## Nuclear envelope phosphatase-regulatory subunit 1 (CNEP1R1) in Homo sapiens

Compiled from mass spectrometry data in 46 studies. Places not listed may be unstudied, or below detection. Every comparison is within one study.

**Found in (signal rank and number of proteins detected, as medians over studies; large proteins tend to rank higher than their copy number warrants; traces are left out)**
sperm [rank 1400 of 5000 (3 studies, 1200 to 2400)]
embryonic stem cells [rank 3400 of 7200 (1 study)]
fibroblasts [rank 2700 of 4700 (2 studies, 2400 to 3100)]
hepatic stellate cells [rank 3800 of 6400 (1 study)]
HepG2 cells [rank 4500 of 8200 (5 studies, 870 to 6600)]
hepatocytes [rank 3600 of 5200 (1 study)]
CD8+ CAR-T cells [rank 4100 of 6400 (1 study)]
MIA PaCa-2 cells [rank 4900 of 8600 (1 study)]
skin organoid epidermis [rank 4500 of 7100 (1 study)]
HCT116 cells [rank 4500 of 7000 (2 studies, 3000 to 6100)]
A549 cells [rank 5000 of 8400 (4 studies, 4300 to 6500)]
SK-MEL-2 cells [rank 4500 of 6600 (1 study)]
thoracic aorta [rank 4600 of 6800 (1 study)]
placenta barrier model [rank 4900 of 7000 (1 study)]
HT-1080 cells [rank 5300 of 8200 (1 study)]
Jurkat cells [rank 5200 of 7800 (2 studies, 4500 to 5900)]
cardiac endothelial cells [rank 5600 of 8400 (1 study)]
ovarian tumor [rank 5800 of 8900 (1 study)]
A549 cells (Homo sapiens with Influenza A virus) [rank 5800 of 8800 (2 studies, 5700 to 5900)]
aortic endothelial cells [rank 5800 of 8600 (1 study)]
HUVEC [rank 5800 of 8500 (1 study)]
liver endothelial cells [rank 5900 of 8400 (1 study)]
PANC-1 cells [rank 6000 of 8600 (1 study)]
iPSC-derived macrophages [rank 6200 of 9100 (1 study)]
1321N1 cells [rank 7300 of 11000 (1 study)]

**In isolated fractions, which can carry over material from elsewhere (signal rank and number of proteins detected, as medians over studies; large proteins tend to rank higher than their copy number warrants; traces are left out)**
IMR-90 cells, soluble fraction [rank 1300 of 7100 (1 study)]

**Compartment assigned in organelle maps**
endoplasmic reticulum, including peroxisome (UniProt gives nucleus and cytoplasm) [NCI-H322 cells]
plasma membrane (UniProt gives nucleus and cytoplasm) [U251 cells]
endoplasmic reticulum (UniProt gives nucleus and cytoplasm) [HEK293 cells]

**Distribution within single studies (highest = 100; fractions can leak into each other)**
BT-549 cells 100, HCC70 cells 78, HCC1937 cells 78, HCC1954 cells 76, down to SK-BR-3 cells 40

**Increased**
osteogenic induction for 14 days vs growth medium (day 0), mock control cells — human ASC/TERT1 adipose-derived mesenchymal stem cells carrying an empty vector — 4.5x (n=3)
narciclasine (24 h) vs DMSO — human HMC3 microglial cells — 1.6x (n=3)
hydrogen peroxide (2 h, lysed 24 h later) vs untreated — proliferative early-passage human IMR90 lung fibroblasts — 1.5x (n=3)
day 17 of differentiation vs day 0 — human induced pluripotent stem cells differentiated into keratinocytes in culture — 2.1x (n=5)
day 4 of differentiation vs day 0 iPSCs — human Ff-I01 iPSCs differentiated into hepatocyte-like cells in 2D culture — 2.5x (n=2)
day 7 of differentiation vs day 0 iPSCs — human Ff-I01 iPSCs differentiated into hepatocyte-like cells in 2D culture — 4.3x (n=3)
day 9 of differentiation vs day 0 iPSCs — human Ff-I01 iPSCs differentiated into hepatocyte-like cells in 2D culture — 3.9x (n=3)
day 11 of differentiation vs day 0 iPSCs — human Ff-I01 iPSCs differentiated into hepatocyte-like cells in 2D culture — 4.3x (n=3); this study has 3 more such comparisons
5 uM brequinar (24 h) vs DMSO — human PaTu-8988T pancreatic cancer cells — 2.2x (n=3)
day 18 vs day 0 of neuronal induction, 2D culture — human ReNcell neural stem cells differentiated into neurons — 1.8x (n=2)
day 3 vs day 0 of neuronal induction, 3D culture — human ReNcell neural stem cells differentiated into neurons — 1.9x (n=2)
day 8 vs day 0 of neuronal induction, 3D culture — human ReNcell neural stem cells differentiated into neurons — 2.1x (n=2)
day 18 vs day 0 of neuronal induction, 3D culture — human ReNcell neural stem cells differentiated into neurons — 3.4x (n=2)

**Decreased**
10 mM FAC vs untreated — human Huh7 hepatoma cells — 1.7x (n=4)
10 mM FAC with copper vs untreated — human Huh7 hepatoma cells — 1.7x (n=4)
hepatocellular carcinoma tumor vs adjacent non-tumor tissue — liver tissue from patients with hepatocellular carcinoma — 3x (n=124)
12 h after enzymatic dissociation vs undissociated monolayer — human induced pluripotent stem cell-derived retinal pigment epithelium monolayers — 1.4x (n=3)
48 h after enzymatic dissociation vs undissociated monolayer — human induced pluripotent stem cell-derived retinal pigment epithelium monolayers — 1.5x (n=3)
temozolomide for 6 days vs untreated — human U251 glioblastoma cells under continuous temozolomide treatment — 3.8x (n=5)
H2O2 (20 min) vs untreated — chromatin fraction of human U2OS cells — 1.9x (n=4)